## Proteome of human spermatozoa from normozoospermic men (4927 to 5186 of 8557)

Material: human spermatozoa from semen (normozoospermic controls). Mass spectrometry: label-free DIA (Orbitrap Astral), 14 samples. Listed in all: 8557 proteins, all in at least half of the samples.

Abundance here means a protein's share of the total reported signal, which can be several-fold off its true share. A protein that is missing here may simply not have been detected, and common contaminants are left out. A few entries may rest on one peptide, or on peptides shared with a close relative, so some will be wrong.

| symbol | name | share (ppm) | found in |
| --- | --- | --- | --- |
| SORBS3 | Vinexin | 13 | 14/14 |
| APOL2 | Apolipoprotein L2 | 13 | 14/14 |
| GMFB | Glia maturation factor beta | 13 | 14/14 |
| C2orf69 | Mitochondrial protein C2orf69 | 13 | 14/14 |
| EMC2 | ER membrane protein complex subunit 2 | 13 | 14/14 |
| SLC7A6 | Y+L amino acid transporter 2 | 13 | 14/14 |
| PDE8B | High affinity cAMP-specific and IBMX-insensitive 3',5'-cyclic phosphodiesterase 8B | 13 | 14/14 |
| KCTD3 | BTB/POZ domain-containing protein KCTD3 | 13 | 13/14 |
| ANKRD44 | Serine/threonine-protein phosphatase 6 regulatory ankyrin repeat subunit B | 13 | 14/14 |
| ARHGAP27 | Rho GTPase-activating protein 27 | 13 | 14/14 |
| SCGB2A1 | Mammaglobin-B | 13 | 12/14 |
| MTRF1 | Peptide chain release factor 1, mitochondrial | 13 | 14/14 |
| MSN | Moesin | 13 | 14/14 |
| ARL2BP | ADP-ribosylation factor-like protein 2-binding protein | 13 | 14/14 |
| CLUL1 | Clusterin-like protein 1 | 13 | 14/14 |
| DNAH9 | Dynein axonemal heavy chain 9 | 13 | 13/14 |
| SYMPK | Symplekin | 13 | 14/14 |
| CHM | Rab proteins geranylgeranyltransferase component A 1 | 13 | 14/14 |
| DIPK2A | Divergent protein kinase domain 2A | 13 | 14/14 |
| GOSR2 | Golgi SNAP receptor complex member 2 | 13 | 14/14 |
| MAST3 | Microtubule-associated serine/threonine-protein kinase 3 | 13 | 14/14 |
| PXMP2 | Peroxisomal membrane protein 2 | 13 | 14/14 |
| DLG5 | Disks large homolog 5 | 13 | 10/14 |
| C1RL | Complement C1r subcomponent-like protein | 13 | 14/14 |
| HS6ST1 | Heparan-sulfate 6-O-sulfotransferase 1 | 13 | 14/14 |
| MYO10 | Unconventional myosin-X | 13 | 14/14 |
| BCL2L14 | Apoptosis facilitator Bcl-2-like protein 14 | 13 | 14/14 |
| ATPAF2 | ATP synthase mitochondrial F1 complex assembly factor 2 | 13 | 14/14 |
| GOLPH3L | Golgi phosphoprotein 3-like | 13 | 14/14 |
| NID1 | Nidogen-1 | 13 | 14/14 |
| RNASE1 | Ribonuclease pancreatic | 13 | 14/14 |
| TPCN1 | Two pore channel protein 1 | 13 | 14/14 |
| HNRNPDL | Heterogeneous nuclear ribonucleoprotein D-like | 13 | 14/14 |
| FBXO22 | F-box only protein 22 | 13 | 14/14 |
| MGAT1 | Alpha-1,3-mannosyl-glycoprotein 2-beta-N-acetylglucosaminyltransferase | 13 | 14/14 |
| TUBB4A | Tubulin beta-4A chain | 13 | 14/14 |
| LRRC8D | Volume-regulated anion channel subunit LRRC8D | 13 | 13/14 |
| OSBPL1A | Oxysterol-binding protein-related protein 1 | 13 | 14/14 |
| KBTBD11 | Kelch repeat and BTB domain-containing protein 11 | 13 | 14/14 |
| TIMM10B | Mitochondrial import inner membrane translocase subunit Tim10 B | 13 | 13/14 |
| SNRPD1 | Small nuclear ribonucleoprotein Sm D1 | 13 | 14/14 |
| RFFL | E3 ubiquitin-protein ligase rififylin | 13 | 14/14 |
| MFN2 | Mitofusin-2 | 13 | 14/14 |
| SLC1A4 | Neutral amino acid transporter A | 13 | 14/14 |
| MYEF2 | Myelin expression factor 2 | 13 | 14/14 |
| CLEC3B | Tetranectin | 13 | 14/14 |
| COMMD5 | COMM domain-containing protein 5 | 13 | 14/14 |
| CFC1B/CFC1 | Cryptic family protein 1B | 13 | 13/14 |
| TAB1 | TGF-beta-activated kinase 1 and MAP3K7-binding protein 1 | 13 | 14/14 |
| EPHA6 | Ephrin type-A receptor 6 | 13 | 14/14 |
| MS4A5 | Membrane-spanning 4-domains subfamily A member 5 | 13 | 14/14 |
| HECTD1 | E3 ubiquitin-protein ligase HECTD1 | 13 | 14/14 |
| CHERP | Calcium homeostasis endoplasmic reticulum protein | 13 | 14/14 |
| GNPTG | N-acetylglucosamine-1-phosphotransferase subunit gamma | 13 | 14/14 |
| MMGT1 | ER membrane protein complex subunit 5 | 13 | 14/14 |
| ANP32A | Acidic leucine-rich nuclear phosphoprotein 32 family member A | 13 | 14/14 |
| CD82 | CD82 antigen | 13 | 14/14 |
| PIGG | GPI ethanolamine phosphate transferase 2, catalytic subunit | 13 | 14/14 |
| CRIP2 | Cysteine-rich protein 2 | 13 | 14/14 |
| LUM | Lumican | 13 | 14/14 |
| LARP4B | La-related protein 4B | 12 | 14/14 |
| ST6GALNAC1 | Alpha-N-acetylgalactosaminide alpha-2,6-sialyltransferase 1 | 12 | 13/14 |
| PHYHD1 | Phytanoyl-CoA dioxygenase domain-containing protein 1 | 12 | 14/14 |
| SET | Protein SET | 12 | 14/14 |
| XIRP2 | Xin actin-binding repeat-containing protein 2 | 12 | 14/14 |
| CCDC127 | Coiled-coil domain-containing protein 127 | 12 | 14/14 |
| OARD1 | ADP-ribose glycohydrolase OARD1 | 12 | 14/14 |
| GPR108 | Protein GPR108 | 12 | 14/14 |
| DCAF11 | DDB1- and CUL4-associated factor 11 | 12 | 14/14 |
| AUP1 | Lipid droplet-regulating VLDL assembly factor AUP1 | 12 | 14/14 |
| OTUD6B | Deubiquitinase OTUD6B | 12 | 14/14 |
| SFXN2 | Sideroflexin-2 | 12 | 14/14 |
| ENTPD5 | Nucleoside diphosphate phosphatase ENTPD5 | 12 | 14/14 |
| C20orf96 | Uncharacterized protein C20orf96 | 12 | 14/14 |
| DDX41 | Probable ATP-dependent RNA helicase DDX41 | 12 | 11/14 |
| ARHGEF18 | Rho guanine nucleotide exchange factor 18 | 12 | 14/14 |
| PKN1 | Serine/threonine-protein kinase N1 | 12 | 14/14 |
| CLIC3 | Chloride intracellular channel protein 3 | 12 | 14/14 |
| FAM135A | Protein FAM135A | 12 | 14/14 |
| TRPM4 | Transient receptor potential cation channel subfamily M member 4 | 12 | 14/14 |
| PLA2G4B | Cytosolic phospholipase A2 beta | 12 | 13/14 |
| MTHFD1L | Monofunctional C1-tetrahydrofolate synthase, mitochondrial | 12 | 14/14 |
| TM6SF1 | Transmembrane 6 superfamily member 1 | 12 | 14/14 |
| PAMR1 | Inactive serine protease PAMR1 | 12 | 10/14 |
| SELENOI | Ethanolaminephosphotransferase 1 | 12 | 14/14 |
| AGO3 | Protein argonaute-3 | 12 | 14/14 |
| NBEAL2 | Neurobeachin-like protein 2 | 12 | 14/14 |
| MTURN | Maturin | 12 | 14/14 |
| KCTD21 | BTB/POZ domain-containing protein KCTD21 | 12 | 14/14 |
| AFTPH | Aftiphilin | 12 | 14/14 |
| PLCD1 | 1-phosphatidylinositol 4,5-bisphosphate phosphodiesterase delta-1 | 12 | 14/14 |
| PSD2 | PH and SEC7 domain-containing protein 2 | 12 | 11/14 |
| HNRNPH3 | Heterogeneous nuclear ribonucleoprotein H3 | 12 | 14/14 |
| TMEM31 | Transmembrane protein 31 | 12 | 14/14 |
| CD37 | Leukocyte antigen CD37 | 12 | 14/14 |
| USP19 | Ubiquitin carboxyl-terminal hydrolase 19 | 12 | 14/14 |
| KCMF1 | E3 ubiquitin-protein ligase KCMF1 | 12 | 14/14 |
| SLC16A3 | Monocarboxylate transporter 4 | 12 | 14/14 |
| PSPC1 | Paraspeckle component 1 | 12 | 14/14 |
| SOX30 | Transcription factor SOX-30 | 12 | 13/14 |
| MTM1 | Myotubularin | 12 | 14/14 |
| NAA20 | N-alpha-acetyltransferase 20 | 12 | 14/14 |
| MAN2B1 | Lysosomal alpha-mannosidase | 12 | 14/14 |
| DICER1 | Endoribonuclease Dicer | 12 | 14/14 |
| ALDH3B1 | Aldehyde dehydrogenase family 3 member B1 | 12 | 14/14 |
| SQLE | Squalene monooxygenase | 12 | 14/14 |
| LDLRAD4 | Low-density lipoprotein receptor class A domain-containing protein 4 | 12 | 14/14 |
| MCM6 | DNA replication licensing factor MCM6 | 12 | 14/14 |
| CBL | E3 ubiquitin-protein ligase CBL | 12 | 14/14 |
| EPB41L3 | Band 4.1-like protein 3 | 12 | 14/14 |
| SLC16A7 | Monocarboxylate transporter 2 | 12 | 14/14 |
| RFC5 | Replication factor C subunit 5 | 12 | 14/14 |
| MBLAC2 | Acyl-coenzyme A thioesterase MBLAC2 | 12 | 14/14 |
| DPYS | Dihydropyrimidinase | 12 | 14/14 |
| NOB1 | RNA-binding protein NOB1 | 12 | 14/14 |
| CTSA | Lysosomal protective protein | 12 | 14/14 |
| PRKAR1B | cAMP-dependent protein kinase type I-beta regulatory subunit | 12 | 13/14 |
| LRTM1 | Leucine-rich repeat and transmembrane domain-containing protein 1 | 12 | 9/14 |
| AKR1B10 | Aldo-keto reductase family 1 member B10 | 12 | 14/14 |
| CHGB | Secretogranin-1 | 12 | 14/14 |
| MCAT | Malonyl-CoA-acyl carrier protein transacylase, mitochondrial | 12 | 14/14 |
| KLHL36 | Kelch-like protein 36 | 12 | 14/14 |
| TMPRSS4 | Transmembrane protease serine 4 | 12 | 13/14 |
| RRAGA | Ras-related GTP-binding protein A | 12 | 14/14 |
| KRAS | GTPase KRas | 12 | 14/14 |
| NTN1 | Netrin-1 | 12 | 13/14 |
| DESI2 | Deubiquitinase DESI2 | 12 | 14/14 |
| SFRP5 | Secreted frizzled-related protein 5 | 12 | 14/14 |
| FN3K | Fructosamine-3-kinase | 12 | 13/14 |
| RNASE3 | Eosinophil cationic protein | 12 | 13/14 |
| PFDN6 | Prefoldin subunit 6 | 12 | 14/14 |
| TMCO4 | Transmembrane and coiled-coil domain-containing protein 4 | 12 | 14/14 |
| AP1S3 | AP-1 complex subunit sigma-3 | 12 | 14/14 |
| KLHL22 | Kelch-like protein 22 | 12 | 14/14 |
| SH3GL2 | Endophilin-A1 | 12 | 14/14 |
| ULK3 | Serine/threonine-protein kinase ULK3 | 12 | 14/14 |
| RTN4IP1 | NAD(P)H oxidoreductase RTN4IP1, mitochondrial | 12 | 14/14 |
| UQCC6 | Ubiquinol-cytochrome c reductase complex assembly factor 6 | 12 | 13/14 |
| KEL | Kell blood group glycoprotein | 12 | 10/14 |
| ANKRD42 | Ankyrin repeat domain-containing protein 42 | 12 | 14/14 |
| MTNAP1 | Mitochondrial nucleoid-associated protein 1 | 12 | 14/14 |
| DDX42 | ATP-dependent RNA helicase DDX42 | 12 | 14/14 |
| FLNA | Filamin-A | 12 | 14/14 |
| PLOD2 | Procollagen-lysine,2-oxoglutarate 5-dioxygenase 2 | 12 | 14/14 |
| SYNJ1 | Synaptojanin-1 | 12 | 14/14 |
| SMCHD1 | Structural maintenance of chromosomes flexible hinge domain-containing protein 1 | 12 | 14/14 |
| FBXL20 | F-box/LRR-repeat protein 20 | 12 | 14/14 |
| SPDYE2B/SPDYE6/SPDYE2 | Speedy protein E2B | 12 | 14/14 |
| ANKMY2 | Ankyrin repeat and MYND domain-containing protein 2 | 12 | 14/14 |
| RAB24 | Ras-related protein Rab-24 | 12 | 14/14 |
| PDCL2 | Phosducin-like protein 2 | 12 | 14/14 |
| PINK1 | Serine/threonine-protein kinase PINK1, mitochondrial | 12 | 14/14 |
| SERPINB1 | Leukocyte elastase inhibitor | 12 | 14/14 |
| DTD1 | D-aminoacyl-tRNA deacylase 1 | 12 | 14/14 |
| RBMXL2 | RNA-binding motif protein, X-linked-like-2 | 12 | 14/14 |
| CXorf38 | Uncharacterized protein CXorf38 | 12 | 14/14 |
| MAP4 | Microtubule-associated protein 4 | 12 | 14/14 |
| SNU13 | NHP2-like protein 1 | 12 | 14/14 |
| JCHAIN | Immunoglobulin J chain | 12 | 14/14 |
| STAG3 | Cohesin subunit SA-3 | 12 | 14/14 |
| THBS1 | Thrombospondin-1 | 12 | 14/14 |
| GNAI1 | Guanine nucleotide-binding protein G(i) subunit alpha-1 | 12 | 13/14 |
| CALD1 | Caldesmon | 12 | 12/14 |
| ST6GALNAC6 | Alpha-N-acetylgalactosaminide alpha-2,6-sialyltransferase 6 | 12 | 13/14 |
| ORC5 | Origin recognition complex subunit 5 | 12 | 14/14 |
| TM7SF3 | Transmembrane 7 superfamily member 3 | 12 | 14/14 |
| LMO7 | LIM domain only protein 7 | 12 | 14/14 |
| ARMH2 | Armadillo-like helical domain-containing protein 2 | 12 | 14/14 |
| CIP2A | Protein CIP2A | 12 | 14/14 |
| MAN1B1 | Endoplasmic reticulum mannosyl-oligosaccharide 1,2-alpha-mannosidase | 12 | 14/14 |
| SH3BGRL2 | SH3 domain-binding glutamic acid-rich-like protein 2 | 12 | 14/14 |
| IRF9 | Interferon regulatory factor 9 | 12 | 14/14 |
| FSCB | Fibrous sheath CABYR-binding protein | 12 | 14/14 |
| UXS1 | UDP-glucuronic acid decarboxylase 1 | 12 | 14/14 |
| RBP1 | Retinol-binding protein 1 | 12 | 14/14 |
| DHX36 | ATP-dependent DNA/RNA helicase DHX36 | 12 | 14/14 |
| HK2 | Hexokinase-2 | 12 | 14/14 |
| CTDP1 | RNA polymerase II subunit A C-terminal domain phosphatase | 12 | 14/14 |
| PTTG1IP | Pituitary tumor-transforming gene 1 protein-interacting protein | 12 | 14/14 |
| EEF1AKMT2 | EEF1A lysine methyltransferase 2 | 12 | 14/14 |
| ERH | Enhancer of rudimentary homolog | 12 | 14/14 |
| B4GALNT3 | Beta-1,4-N-acetylgalactosaminyltransferase 3 | 12 | 14/14 |
| SAE1 | SUMO-activating enzyme subunit 1 | 12 | 14/14 |
| RGPD2 | RANBP2-like and GRIP domain-containing protein 2 | 12 | 14/14 |
| PARP12 | Protein mono-ADP-ribosyltransferase PARP12 | 12 | 14/14 |
| SNX19 | Sorting nexin-19 | 12 | 14/14 |
| TRAPPC2/TRAPPC2B | Trafficking protein particle complex subunit 2 | 12 | 14/14 |
| DYNLRB1 | Dynein light chain roadblock-type 1 | 12 | 14/14 |
| SHBG | Sex hormone-binding globulin | 12 | 14/14 |
| PHAF1 | Phagosome assembly factor 1 | 12 | 14/14 |
| TSR2 | Pre-rRNA-processing protein TSR2 homolog | 12 | 10/14 |
| CNOT2 | CCR4-NOT transcription complex subunit 2 | 12 | 14/14 |
| TMEM165 | Putative divalent cation/proton antiporter TMEM165 | 12 | 14/14 |
| DYDC2 | DPY30 domain-containing protein 2 | 12 | 14/14 |
| AAGAB | Alpha- and gamma-adaptin-binding protein p34 | 12 | 14/14 |
| EPS8L1 | Epidermal growth factor receptor kinase substrate 8-like protein 1 | 12 | 14/14 |
| TMEM63C | Osmosensitive cation channel TMEM63C | 12 | 14/14 |
| TDP2 | Tyrosyl-DNA phosphodiesterase 2 | 12 | 14/14 |
| PHF7 | E3 ubiquitin-protein ligase PHF7 | 12 | 14/14 |
| NADK | NAD kinase | 12 | 14/14 |
| LDAF1 | Lipid droplet assembly factor 1 | 12 | 14/14 |
| ANP32B | Acidic leucine-rich nuclear phosphoprotein 32 family member B | 12 | 14/14 |
| TPD52L2 | Tumor protein D54 | 12 | 14/14 |
| TNFSF10 | Tumor necrosis factor ligand superfamily member 10 | 12 | 14/14 |
| SPATA31A3 | Spermatogenesis-associated protein 31A3 | 12 | 14/14 |
| VCX/VCX3B/VCX2/… | Variable charge X-linked protein 1 | 12 | 12/14 |
| RPS21 | Small ribosomal subunit protein eS21 | 12 | 14/14 |
| ACOT11 | Acyl-coenzyme A thioesterase 11 | 12 | 14/14 |
| DPY19L3 | Protein C-mannosyl-transferase DPY19L3 | 12 | 13/14 |
| OXCT2 | Succinyl-CoA:3-ketoacid coenzyme A transferase 2, mitochondrial | 12 | 14/14 |
| HMGB1 | High mobility group protein B1 | 12 | 14/14 |
| SRSF4 | Serine/arginine-rich splicing factor 4 | 12 | 14/14 |
| LRRC14 | Leucine-rich repeat-containing protein 14 | 12 | 14/14 |
| MAD2L2 | Mitotic spindle assembly checkpoint protein MAD2B | 12 | 14/14 |
| COX7B2 | Cytochrome c oxidase subunit 7B2, mitochondrial | 12 | 11/14 |
| PSMB9 | Proteasome subunit beta type-9 | 12 | 14/14 |
| GOLPH3 | Golgi phosphoprotein 3 | 12 | 14/14 |
| KIF23 | Kinesin-like protein KIF23 | 12 | 14/14 |
| LRCOL1 | Leucine-rich colipase-like protein 1 | 12 | 14/14 |
| TMEM81 | Transmembrane protein 81 | 12 | 14/14 |
| SEC24A | Protein transport protein Sec24A | 12 | 14/14 |
| LINGO1 | Leucine-rich repeat and immunoglobulin-like domain-containing nogo receptor-interacting protein 1 | 12 | 14/14 |
| NEK4 | Serine/threonine-protein kinase Nek4 | 12 | 14/14 |
| SFT2D3 | Vesicle transport protein SFT2C | 12 | 14/14 |
| TRIP4 | Activating signal cointegrator 1 | 12 | 14/14 |
| WDR88 | WD repeat-containing protein 88 | 12 | 14/14 |
| MFN1 | Mitofusin-1 | 12 | 14/14 |
| LAMTOR5 | Ragulator complex protein LAMTOR5 | 12 | 14/14 |
| MAP3K2 | Mitogen-activated protein kinase kinase kinase 2 | 12 | 14/14 |
| KIF1B | Kinesin-like protein KIF1B | 12 | 14/14 |
| FER1L6 | Fer-1-like protein 6 | 12 | 14/14 |
| CHP1 | Calcineurin B homologous protein 1 | 12 | 14/14 |
| B3GNT5 | Lactosylceramide 1,3-N-acetyl-beta-D-glucosaminyltransferase | 12 | 14/14 |
| TMEM247 | Transmembrane protein 247 | 12 | 14/14 |
| ANKLE2 | Ankyrin repeat and LEM domain-containing protein 2 | 12 | 14/14 |
| RUNDC3A | RUN domain-containing protein 3A | 12 | 14/14 |
| OGFOD3 | 2-oxoglutarate and iron-dependent oxygenase domain-containing protein 3 | 12 | 14/14 |
| WDR6 | tRNA (34-2'-O)-methyltransferase regulator WDR6 | 12 | 14/14 |
| APIP | Methylthioribulose-1-phosphate dehydratase | 12 | 14/14 |
| DCAF8L2 | DDB1- and CUL4-associated factor 8-like protein 2 | 12 | 14/14 |
| AIG1 | Androgen-induced gene 1 protein | 12 | 14/14 |
| TEX13A | Testis-expressed protein 13A | 12 | 13/14 |
| VRK1 | Serine/threonine-protein kinase VRK1 | 11 | 14/14 |
| DNAJC14 | DnaJ homolog subfamily C member 14 | 11 | 14/14 |
| TAPBPL | Tapasin-related protein | 11 | 14/14 |
| TRAPPC2L | Trafficking protein particle complex subunit 2-like protein | 11 | 14/14 |
| SOSTDC1 | Sclerostin domain-containing protein 1 | 11 | 13/14 |
| CYP4F11 | Cytochrome P450 4F11 | 11 | 13/14 |
| CD36 | Platelet glycoprotein 4 | 11 | 13/14 |
| ARHGEF2 | Rho guanine nucleotide exchange factor 2 | 11 | 14/14 |
| GLB1L3 | Beta-galactosidase-1-like protein 3 | 11 | 12/14 |
| SLC35A3 | UDP-N-acetylglucosamine transporter | 11 | 14/14 |
| RNF185 | E3 ubiquitin-protein ligase RNF185 | 11 | 12/14 |
| CIMAP1D | Protein CIMAP1D | 11 | 14/14 |
| TPGS2 | Tubulin polyglutamylase complex subunit 2 | 11 | 13/14 |
| HEATR9 | Protein HEATR9 | 11 | 14/14 |
| TMEM232 | Transmembrane protein 232 | 11 | 14/14 |
| TRMT2A | tRNA (uracil-5-)-methyltransferase homolog A | 11 | 14/14 |
| CALR3 | Calreticulin-3 | 11 | 14/14 |
| LGALS8 | Galectin-8 | 11 | 14/14 |